## ZSCAN21, Zinc finger and SCAN domain-containing protein 21 in Homo sapiens [Q9Y5A6]

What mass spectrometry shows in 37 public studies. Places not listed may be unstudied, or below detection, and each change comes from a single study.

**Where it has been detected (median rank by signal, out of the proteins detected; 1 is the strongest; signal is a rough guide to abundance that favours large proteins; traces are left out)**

- SH-SY5Y cells: #4400 of 7900 (4 studies, 2700 to 6200)
- IMR-90 cells: #4800 of 8800 (1 study)
- RC-K8 cells: #4700 of 7800 (1 study)
- HEK293 cells: #5300 of 9900 (2 studies, 3900 to 6800)
- Mast97 cells: #5100 of 8700 (1 study)
- KCNR cells: #5100 of 8700 (1 study)
- iPSC-derived cardiomyocytes: #5900 of 11000 (1 study)
- MAST109 cells: #5600 of 8700 (1 study)
- OCI-Ly1 cells: #5400 of 7900 (1 study)
- Merkel cell carcinoma xenograft tumor (Homo sapiens with Mus musculus): #6300 of 11000 (1 study)
- induced pluripotent stem cells: #5700 of 8500 (2 studies, 5000 to 6300)
- embryoid bodies: #6200 of 9500 (1 study)
- colorectal tumor: #6500 of 10000 (1 study)
- MDA-MB-468 cells: #6800 of 11000 (1 study)
- SK-MEL-28 cells: #6900 of 11000 (1 study)
- D283 Med cells: #6500 of 9600 (1 study)
- HCT116 cells: #7100 of 11000 (1 study)
- Huh7 cells: #7300 of 11000 (1 study)

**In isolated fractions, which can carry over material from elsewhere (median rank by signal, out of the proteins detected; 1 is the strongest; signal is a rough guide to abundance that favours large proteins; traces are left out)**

- HEK293T cells, microsomes: #540 of 5600 (1 study)

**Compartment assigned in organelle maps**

- high-density nucleosol, including ribosome: HCC827 cells, MCF7 cells, NCI-H322 cells, U251 cells
- nucleus: NCI-H1975 cells, NCI-H2009 cells, NCI-H727 cells, iNeurons

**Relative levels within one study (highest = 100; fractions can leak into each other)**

- SK-BR-3 cells 100, LCC2 cells 79, HCC1187 cells 77, HCC1569 cells 67, down to HCC1937 cells 38
- HCC1599 cells 100, MDA-MB-453 cells 71, SUM185PE cells 65, HCC1937 cells 64, down to HCC2157 cells 46
- PEER cells 100, MOLT-3 cells 83, Kasumi-2 cells 80, REH cells 79, down to MHH-CALL-3 cells 41
- fractions of HEK293T cells: microsomes 100, SEC61b-positive ER membrane vesicles 45, whole 38

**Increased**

- E326K GCase overexpression vs empty vector [human Flp-In T-REx HEK293 cells inducibly expressing V5-FLAG-tagged GCase or empty vector]: 1.6× (n=2)
- L444P GCase overexpression vs empty vector [human Flp-In T-REx HEK293 cells inducibly expressing V5-FLAG-tagged GCase or empty vector]: 1.3× (n=2)
- narciclasine (24 h) vs DMSO [human HMC3 microglial cells]: 2× (n=3)
- Torin2 (24 h) vs DMSO [human HMC3 microglial cells]: 2.1× (n=3)
- long-term estrogen-deprived (LTED) cells in their own estrogen-free medium vs parental cells in normal medium [human MCF7 breast cancer cells]: quantified only in LTED (n=3)

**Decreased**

- MG132 vs DMSO in complete medium [human HEK293T cells]: 1.9× (n=4)
- MG132 vs DMSO in cysteine-free medium [human HEK293T cells]: 2.2× (n=4)
- MLN4924 vs DMSO in cysteine-free medium [human HEK293T cells]: 2× (n=4)
- replicative senescent vs proliferative cells [human IMR90 lung fibroblasts]: quantified only in Proliferative (n=4)
- day 7 of neuronal induction vs undifferentiated iPSCs [human iPSC-derived cells carrying doxycycline-inducible NGN2, cultured feeder-free]: 1.9× (n=3)
- day 14 of neuronal induction vs undifferentiated iPSCs [human iPSC-derived cells carrying doxycycline-inducible NGN2, cultured feeder-free]: 1.9× (n=3)
- iPSC-derived endothelial cells (day 21) vs undifferentiated iPSCs [human iPSC-derived endothelial cells vs human induced pluripotent stem cells]: quantified only in iPSC (n=3)
- FT671 vs DMSO, undifferentiated [human SH-SY5Y neuroblastoma cells]: 2.8× (n=3)
- acidic pH 6.4 vs pH 7.4, both in hypoxia [human SW1222 colorectal cancer cells]: 2.1× (n=3)

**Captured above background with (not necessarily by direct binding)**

- AMANZI G RNA pull-down vs sense control RNA pull-down [RNA pull-downs from nuclear extract of human cultured cells]: quantified only in AMANZI G (n=3)
- BirA*-GR pull-down vs BirA* alone, both with dexamethasone [BioID streptavidin pull-downs of BirA*-GR from human Flp-In T-REx 293 cells vs streptavidin pull-downs of BirA* control from human Flp-In T-REx 293 cells]: quantified only in GR Dex (n=2)
- BirA*-METTL3 (N-terminal) pull-down vs BirA* alone [streptavidin BioID pull-downs from human HEK293 T-REx Flp-In cells]: 2.3× (n=4)
- BirA-RAD18 vs BirA control, both UV-exposed with biotin [streptavidin pull-downs from human HEK-293 cells expressing AP-ubiquitin and BirA constructs]: 2.6× (n=3)
- His6-Max pull-down vs His6-GFP control pull-down [His6-tagged bait pull-downs on m-IMAC columns from human MCF-7 cell lysate]: 3× (n=3, technical repeats)
- C/EBPα p42-BirA vs BirA alone [neutravidin pull-downs of biotinylated proteins from human NB4 cells expressing BirA ligase]: 7.1× (n=8)
- C/EBPα p30-BirA vs BirA alone [neutravidin pull-downs of biotinylated proteins from human NB4 cells expressing BirA ligase]: 16× (n=4)

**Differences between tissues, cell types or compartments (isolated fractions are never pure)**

- microsomes vs cell lysate [human HEK293T cells expressing cleavable epitope-tagged SEC61b]: 2.5× higher (n=3)

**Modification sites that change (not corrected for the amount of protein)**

- K260 acetylation (Q9Y5A6): MS-275 (3 µM, 24 h) vs untreated [human HAP1 cells]: 1.4× higher (n=3)
- K31 acetylation (Q9Y5A6): KANSL2 knockout vs wild type [human JJN3 multiple myeloma cells]: 1.6× lower (n=4)
- Y37 phosphorylation (Q9Y5A6): kinase-dead DYRK1A(K188R)-SFB vs wild-type DYRK1A-SFB overexpression [human RPE-1 retinal pigment epithelial cells]: 1.7× higher (n=4)